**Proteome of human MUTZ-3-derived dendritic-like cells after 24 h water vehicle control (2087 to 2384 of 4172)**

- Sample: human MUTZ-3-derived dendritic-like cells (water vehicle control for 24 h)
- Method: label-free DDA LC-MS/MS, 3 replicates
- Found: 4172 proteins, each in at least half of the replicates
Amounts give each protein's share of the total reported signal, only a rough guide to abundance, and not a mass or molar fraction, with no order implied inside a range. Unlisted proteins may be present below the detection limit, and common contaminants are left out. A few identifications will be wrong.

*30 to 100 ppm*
- Aladin (AAAS)
- ATP-binding cassette sub-family F member 3 (ABCF3)
- Costars family protein ABRACL (ABRACL)
- Acetyl-CoA carboxylase 2 (ACACB/ACACA)
- Short-chain specific acyl-CoA dehydrogenase, mitochondrial (ACADS)
- Acyl-CoA-binding domain-containing protein 6 (ACBD6)
- Acyl-coenzyme A thioesterase 1 (ACOT1/ACOT2)
- Fatty acid CoA ligase Acsl3 (ACSL3)
- Long-chain-fatty-acid--CoA ligase 4 (ACSL4)
- Beta-actin-like protein 2 (ACTBL2)
- Acireductone dioxygenase (ADI1)
- Adipose-secreted signaling protein (ADISSP)
- Acylglycerol kinase, mitochondrial (AGK)
- 1-acyl-sn-glycerol-3-phosphate acyltransferase epsilon (AGPAT5)
- A-kinase anchor protein 8 (AKAP8)
- Polyunsaturated fatty acid lipoxygenase ALOX15 (ALOX15)
- Rabankyrin-5 (ANKFY1)
- AP-3 complex subunit sigma-1 (AP3S1)
- Amyloid beta precursor like protein 2 (APLP2)
- DNA dC->dU-editing enzyme APOBEC-3C (APOBEC3C)
- DCC-interacting protein 13-alpha (APPL1)
- RNA helicase aquarius (AQR)
- ADP-ribosylation factor GTPase-activating protein 3 (ARFGAP3/ARFGAP2)
- Brefeldin A-inhibited guanine nucleotide-exchange protein 1 (ARFGEF1)
- Rho GTPase-activating protein 15 (ARHGAP15)
- Armadillo repeat-containing protein 6 (ARMC6)
- Acid ceramidase (ASAH1)
- Histone chaperone ASF1A (ASF1A)
- Argininosuccinate lyase (ASL)
- Sodium/potassium-transporting ATPase subunit beta-1 (ATP1B1)
- ATP synthase F(1) complex subunit epsilon, mitochondrial (ATP5F1E/ATP5F1EP2)
- ATP synthase F(0) complex subunit j, mitochondrial (ATP5MJ)
- V-type proton ATPase subunit D (ATP6V1D)
- V-type proton ATPase subunit E 2 (ATP6V1E2/ATP6V1E1)
- Lipid droplet-regulating VLDL assembly factor AUP1 (AUP1)
- Beta-2-microglobulin (B2M)
- 2-oxoisovalerate dehydrogenase subunit alpha, mitochondrial (BCKDHA)
- BLOC-1-related complex subunit 6 (BORCS6)
- 3'(2'),5'-bisphosphate nucleotidase 1 (BPNT1)
- Lys-63-specific deubiquitinase BRCC36 (BRCC3)
- Bromodomain-containing protein 3 (BRD3/BRD4)
- BRI3-binding protein (BRI3BP)
- Ribosome biogenesis protein BRX1 homolog (BRIX1)
- Cullin-associated NEDD8-dissociated protein 2 (CAND2/CAND1)
- Core-binding factor subunit beta (CBFB)
- Coiled-coil domain-containing protein 6 (CCDC6)
- Cyclin-K (CCNK)
- Cyclin-dependent kinase 11B (CDK11B/CDK11A)
- Charged multivesicular body protein 1a (CHMP1A)
- Charged multivesicular body protein 2a (CHMP2A)
- Cytosolic iron-sulfur assembly component 2B (CIAO2B)
- CDGSH iron-sulfur domain-containing protein 1 (CISD1)
- Clathrin interactor 1 (CLINT1)
- Protein cornichon homolog 4 (CNIH4)
- Atypical kinase COQ8B, mitochondrial (COQ8B)
- Heme A synthase COX15 (COX15)
- Carboxypeptidase D (CPD)
- Cleavage and polyadenylation specificity factor subunit 2 (CPSF2)
- Cleavage stimulation factor subunit 2 tau variant (CSTF2T)
- Cathepsin S (CTSS)
- Lariat debranching enzyme (DBR1)
- Dynactin subunit 3 (DCTN3)
- ATP-dependent RNA helicase DDX19B (DDX19B)
- DENN domain-containing protein 3 (DENND3)
- ATP-dependent RNA helicase DHX29 (DHX29)
- DnaJ homolog subfamily C member 11 (DNAJC11)
- Dedicator of cytokinesis protein 8 (DOCK8)
- Dipeptidase 1 (DPEP1)
- Developmentally-regulated GTP-binding protein 2 (DRG2)
- Dual specificity protein phosphatase 3 (DUSP3)
- Cytoplasmic dynein 1 intermediate chain 2 (DYNC1I2)
- Dynein light chain 1, cytoplasmic (DYNLL1)
- Nondiscriminating glutamyl-tRNA synthetase EARS2, mitochondrial (EARS2)
- Probable rRNA-processing protein EBP2 (EBNA1BP2)
- Ethylmalonyl-CoA decarboxylase (ECHDC1)
- Endothelial differentiation-related factor 1 (EDF1)
- EEF1A lysine methyltransferase 4 (EEF1AKMT4/EEF1AKMT4-ECE2)
- Translation initiation factor eIF2B subunit beta (EIF2B2)
- Translation initiation factor eIF2B subunit gamma (EIF2B3)
- Translation initiation factor eIF2B subunit delta (EIF2B4)
- Zinc phosphodiesterase ELAC protein 2 (ELAC2)
- ETS-related transcription factor Elf-1 (ELF1)
- Protein 4.1 (EPB41)
- Erlin-1 (ERLIN1)
- Electron transfer flavoprotein-ubiquinone oxidoreductase, mitochondrial (ETFDH)
- Persulfide dioxygenase ETHE1, mitochondrial (ETHE1)
- Exosome complex component RRP41 (EXOSC4)
- Exosome complex component RRP42 (EXOSC7)
- Exosome complex component RRP43 (EXOSC8)
- Fatty acid-binding protein 5 (FABP5)
- Putative fatty acid-binding protein 5-like protein 3 (FABP5P3/FABP5)
- Oxaloacetate tautomerase FAHD2A, mitochondrial (FAHD2A)
- F-box only protein 22 (FBXO22)
- Tyrosine-protein kinase Fes/Fps (FES)
- FYVE, RhoGEF and PH domain-containing protein 3 (FGD3)
- Protein farnesyltransferase/geranylgeranyltransferase type-1 subunit alpha (FNTA)
- Rab GDP dissociation inhibitor alpha (GDI1)
- Elongation factor G, mitochondrial (GFM1)
- ARF GTPase-activating protein GIT2 (GIT2)
- Glomulin (GLMN)
- GDP-mannose 4,6 dehydratase (GMDS)
- Guanine nucleotide-binding protein subunit alpha-11 (GNA11/GNAQ/GNA14)
- Guanine nucleotide-binding protein G(q) subunit alpha (GNAQ)
- Golgin subfamily B member 1 (GOLGB1)
- Golgi integral membrane protein 4 (GOLIM4)
- Golgi SNAP receptor complex member 1 (GOSR1)
- G-patch domain and KOW motifs-containing protein (GPKOW)
- Transcription initiation factor IIB (GTF2B)
- GTP-binding protein 4 (GTPBP4)
- Hepatoma-derived growth factor-related protein 3 (HDGFL3/HDGFL2/PSIP1/…)
- E3 ubiquitin-protein ligase HECTD1 (HECTD1)
- 3-hydroxyisobutyryl-CoA hydrolase, mitochondrial (HIBCH)
- HLA class I histocompatibility antigen, alpha chain E (HLA-E)
- Interferon-induced protein with tetratricopeptide repeats 2 (IFIT2)
- 2-hydroxyacyl-CoA lyase 2 (ILVBL)
- Integrin alpha-5 (ITGA5)
- Intersectin-2 (ITSN2)
- Protein IWS1 homolog (IWS1)
- KH domain-containing, RNA-binding, signal transduction-associated protein 3 (KHDRBS3/KHDRBS2/KHDRBS1)
- Kinesin-like protein KIF2A (KIF2A)
- Kinesin light chain 1 (KLC1)
- Kynurenine--oxoglutarate transaminase 3 (KYAT3)
- La-related protein 4B (LARP4B)
- Lymphocyte cytosolic protein 2 (LCP2)
- Galectin-8 (LGALS8)
- DNA ligase 3 (LIG3)
- LIM and senescent cell antigen-like-containing domain protein 2 (LIMS2/LIMS1)
- LIM and senescent cell antigen-like-containing domain protein 3 (LIMS3/LIMS1)
- Lysosomal acid lipase/cholesteryl ester hydrolase (LIPA)
- Protein LSM14 homolog A (LSM14A)
- U6 snRNA-associated Sm-like protein LSm7 (LSM7)
- Leukocyte-specific transcript 1 protein (LST1)
- Tyrosine-protein kinase Lyn (LYN)
- Acyl-protein thioesterase 1 (LYPLA1)
- Dual specificity mitogen-activated protein kinase kinase 6 (MAP2K6/MAP2K3)
- MAP kinase-activated protein kinase 2 (MAPKAPK2)
- Methyl-CpG-binding domain protein 3 (MBD3)
- Uroporphyrinogen-III synthase (Mgu)
- Myeloid cell nuclear differentiation antigen (MNDA)
- Mannose-6-phosphate isomerase (MPI)
- 55 kDa erythrocyte membrane protein (MPP1)
- Large ribosomal subunit protein uL13m (MRPL13)
- Large ribosomal subunit protein uL16m (MRPL16)
- Large ribosomal subunit protein uL18m (MRPL18)
- Large ribosomal subunit protein mL38 (MRPL38)
- Large ribosomal subunit protein uL4m (MRPL4)
- Small ribosomal subunit protein bS16m (MRPS16)
- Small ribosomal subunit protein mS40 (MRPS18B)
- Small ribosomal subunit protein mS23 (MRPS23)
- Small ribosomal subunit protein uS3m (MRPS24)
- Small ribosomal subunit protein mS25 (MRPS25)
- DNA mismatch repair protein Msh6 (MSH6)
- Mitochondrial peptide methionine sulfoxide reductase (MSRA)
- Phosphatidylinositol-3,5-bisphosphate 3-phosphatase MTMR14 (MTMR14)
- Unconventional myosin-XVIIIa (MYO18A)
- Alpha-N-acetylglucosaminidase (NAGLU)
- N-acetylglucosamine-1-phosphodiester alpha-N-acetylglucosaminidase (NAGPA)
- Nuclear receptor coactivator 5 (NCOA5)
- NADH dehydrogenase [ubiquinone] 1 beta subcomplex subunit 6 (NDUFB6)
- Ubiquitin-like protein NEDD8 (NEDD8)
- H/ACA ribonucleoprotein complex subunit 2 (NHP2)
- Protein Niban 2 (NIBAN2)
- Protein NipSnap homolog 2 (NIPSNAP2)
- Notchless protein homolog 1 (NLE1)
- Nucleolar complex protein 4 homolog (NOC4L)
- Nucleolar protein 16 (NOP16)
- Nitric oxide synthase-interacting protein (NOSIP)
- NAD(P)H dehydrogenase [quinone] 1 (NQO1)
- N-terminal Xaa-Pro-Lys N-methyltransferase 1 (NTMT1)
- Oxidized purine nucleoside triphosphate hydrolase (NUDT1)
- Nucleoporin NUP35 (NUP35)
- Nucleoporin Nup37 (NUP37)
- Nucleoporin p58/p45 (NUP58)
- tRNA N6-adenosine threonylcarbamoyltransferase (OSGEP)
- Prolyl 3-hydroxylase 1 (P3H1)
- Phosphofurin acidic cluster sorting protein 1 (PACS1)
- Platelet-activating factor acetylhydrolase IB subunit alpha2 (PAFAH1B2)
- Protein mono-ADP-ribosyltransferase PARP9 (PARP9)
- Beta-parvin (PARVB)
- Gamma-parvin (PARVG)
- Phosphoenolpyruvate carboxykinase [GTP], mitochondrial (PCK2)
- Sister chromatid cohesion protein PDS5 homolog A (PDS5A)
- Phosphatidylinositol 5-phosphate 4-kinase type-2 alpha (PIP4K2A)
- GDP-fucose protein O-fucosyltransferase 1 (POFUT1)
- DNA polymerase delta catalytic subunit (POLD1)
- Polymerase delta-interacting protein 3 (POLDIP3)
- DNA-directed RNA polymerase I subunit RPA34 (POLR1G)
- DNA-directed RNA polymerase II subunit RPB3 (POLR2C)
- Amidophosphoribosyltransferase (PPAT)
- Protein phosphatase 1A (PPM1A)
- Protein phosphatase 1 regulatory subunit 12A (PPP1R12A)
- Serine/threonine-protein phosphatase 4 regulatory subunit 3B (PPP4R3B/PPP4R3A)
- 5'-AMP-activated protein kinase catalytic subunit alpha-1 (PRKAA1)
- cAMP-dependent protein kinase type II-beta regulatory subunit (PRKAR2B/PRKAR2A)
- Protein kinase C beta type (PRKCB)
- Pre-mRNA-splicing factor 38A (PRPF38A)
- U4/U6 small nuclear ribonucleoprotein Prp4 (PRPF4)
- Protein PRRC2A (PRRC2A)
- Tyrosine-protein phosphatase non-receptor type 12 (PTPN12)
- Peptidyl-tRNA hydrolase 2, mitochondrial (PTRH2)
- Pumilio homolog 1 (PUM1)
- Pumilio homolog 3 (PUM3)
- Transcriptional activator protein Pur-alpha (PURA)
- Periodic tryptophan protein 2 homolog (PWP2)
- Peroxisomal membrane protein 2 (PXMP2)
- Pyrin and HIN domain-containing protein 1 (PYHIN1/IFI16)
- Sulfhydryl oxidase 1 (QSOX1)
- Ras-related protein Rab-13 (RAB13)
- Ras-related protein Rab-18 (RAB18)
- Ras-related protein Rab-24 (RAB24)
- Ras-related protein Rab-5B (RAB5B)
- Geranylgeranyl transferase type-2 subunit beta (RABGGTB)
- DNA repair protein RAD50 (RAD50)
- Ras-related protein Rap-1A (RAP1A)
- Ras-related protein Rap-1b (RAP1B/RAP1BL/RAP1A)
- Ras-related protein Rap-2c (RAP2C/RAP2B/RAP2A)
- Ras association domain-containing protein 2 (RASSF2)
- Reticulocalbin-1 (RCN1)
- ATP-dependent DNA helicase Q1 (RECQL)
- Resistin (RETN)
- Regulator of G-protein signaling 10 (RGS10)
- Mitochondrial Rho GTPase 2 (RHOT2)
- Ribonuclease H2 subunit A (RNASEH2A)
- Ribonuclease H2 subunit C (RNASEH2C)
- RING finger protein 214 (RNF214)
- E3 ubiquitin-protein ligase BRE1B (RNF40)
- Rho-associated protein kinase 1 (ROCK1)
- Protein XRP2 (RP2)
- Ribosomal protein uL16-like (RPL10L)
- Regulation of nuclear pre-mRNA domain-containing protein 2 (RPRD2)
- Ribosomal protein S6 kinase alpha-3 (RPS6KA3)
- U3 small nucleolar RNA-interacting protein 2 (RRP9)
- RUS family member 1 (RUSF1)
- U4/U6.U5 tri-snRNP-associated protein 1 (SART1)
- Selenocysteine lyase (SCLY)
- Syntenin-1 (SDCBP)
- Protein transport protein Sec16A (SEC16A)
- P-selectin glycoprotein ligand 1 (SELPLG)
- Selenide, water dikinase 1 (SEPHS1)
- Plasminogen activator inhibitor 2 (SERPINB2)
- Actin-histidine N-methyltransferase (SETD3)
- Splicing factor 3B subunit 6 (SF3B6)
- Endophilin-B1 (SH3GLB1)
- Paired amphipathic helix protein Sin3a (SIN3A)
- Electrogenic aspartate/glutamate antiporter SLC25A12, mitochondrial (SLC25A12)
- Mitochondrial glutamate carrier 1 (SLC25A22)
- Sphingomyelin phosphodiesterase 4 (SMPD4)
- Spermatogenesis-associated protein 24 (SPATA24)
- RNA polymerase II subunit A C-terminal domain phosphatase SSU72 (SSU72)
- Signal transducer and activator of transcription 5A (STAT5A)
- Double-stranded RNA-binding protein Staufen homolog 1 (STAU1)
- Serine/threonine-protein kinase 24 (STK24/STK26)
- Serine/threonine-protein kinase 26 (STK26)
- Sulfotransferase 1A2 (SULT1A2/SULT1A1)
- Small ubiquitin-related modifier 2 (SUMO2)
- Threonine--tRNA ligase, mitochondrial (TARS2)
- Tax1-binding protein 1 (TAX1BP1)
- Tubulin-specific chaperone E (TBCE)
- Transducin beta-like protein 2 (TBL2)
- Testis-expressed protein 264 (TEX264)
- Trans-Golgi network integral membrane protein 2 (TGOLN2)
- Protein THEM6 (THEM6)
- Thimet oligopeptidase (THOP1)
- Transmembrane protein 11, mitochondrial (TMEM11)
- Thiol S-methyltransferase TMT1A (TMT1A)
- Protein disulfide-isomerase TMX3 (TMX3)
- Tumor necrosis factor alpha-induced protein 8 (TNFAIP8)
- Tumor protein p53-inducible protein 11 (TP53I11)
- Tumor protein D54 (TPD52L2)
- Tropomyosin alpha-4 chain (TPM4)
- Trafficking protein particle complex subunit 8 (TRAPPC8)
- Telomerase RNA component interacting RNase (TRIR)
- Tetraspanin-14 (TSPAN14)
- Tetratricopeptide repeat protein 1 (TTC1)
- Tubulin beta-6 chain (TUBB6)
- Tubulin gamma-1 chain (TUBG1/TUBG2)
- Ubiquitin-conjugating enzyme E2 G1 (UBE2G1)
- (E3-independent) E2 ubiquitin-conjugating enzyme (UBE2O)
- Ubiquitin-protein ligase E3A (UBE3A)
- UBX domain-containing protein 7 (UBXN7)
- Ubiquitin recognition factor in ER-associated degradation protein 1 (UFD1)
- Ubiquitin-fold modifier 1 (UFM1)
- E3 ubiquitin-protein ligase UHRF1 (UHRF1)
- Ubiquitin carboxyl-terminal hydrolase 48 (USP48)
- U3 small nucleolar RNA-associated protein 14 homolog A (UTP14A/UTP14C)
- U3 small nucleolar RNA-associated protein 25 homolog (UTP25)
- Vacuolar protein sorting-associated protein 28 homolog (VPS28)
- Vacuolar protein sorting-associated protein 41 homolog (VPS41)
- V-type immunoglobulin domain-containing suppressor of T-cell activation (VSIR)
- Actin-binding protein WASF2 (WASF2)
- Ribosome biogenesis protein WDR12 (WDR12)
- WAS/WASL-interacting protein family member 1 (WIPF1)
- Tyrosine--tRNA ligase, mitochondrial (YARS2)
- Synaptobrevin homolog YKT6 (YKT6)
- YTH domain-containing family protein 1 (YTHDF1/YTHDF3)
- Zinc finger CCCH domain-containing protein 15 (ZC3H15)
- Zinc finger C3HC-type protein 1 (ZC3HC1)
- DBIRD complex subunit ZNF326 (ZNF326)